== Ion-translocating oxidoreductase complex subunit C (EC 7.-.-.-) (Rnf electron transport complex subunit C) (rnfC), Bacteroides thetaiotaomicron ==

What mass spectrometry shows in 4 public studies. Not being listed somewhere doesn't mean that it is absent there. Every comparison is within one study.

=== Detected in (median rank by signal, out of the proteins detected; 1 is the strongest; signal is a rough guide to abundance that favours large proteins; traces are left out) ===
• cultured cells: no. 520 of 2100 (2 studies, 400 to 650)
• cultured cells (Bacteroides thetaiotaomicron with Agathobacter rectalis): no. 710 of 2000 (1 study)

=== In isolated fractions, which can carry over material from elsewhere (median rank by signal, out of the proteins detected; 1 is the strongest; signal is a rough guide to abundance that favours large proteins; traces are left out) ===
• cultured cells, membranes: no. 210 of 3200 (1 study)

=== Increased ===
• Bacteroides thetaiotaomicron VPI-5482 cultures in minimal medium | egg-white protein vs glucose as sole carbon source | 3-fold (n=3)
• Bacteroides thetaiotaomicron VPI-5482 cultures in minimal medium | mucin vs glucose as sole carbon source | 5.2-fold (n=3)
• Bacteroides thetaiotaomicron VPI-5482 cultures in minimal medium | soy protein vs glucose as sole carbon source | 3.6-fold (n=3)
• Bacteroides thetaiotaomicron VPI-5482 cultures in minimal medium | yeast protein vs glucose as sole carbon source | 2.9-fold (n=3)

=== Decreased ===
• whole cells of Bacteroides thetaiotaomicron VPI-5482 | BT1221 (G6PDH) deletion vs wild type | 2.1-fold (n=6)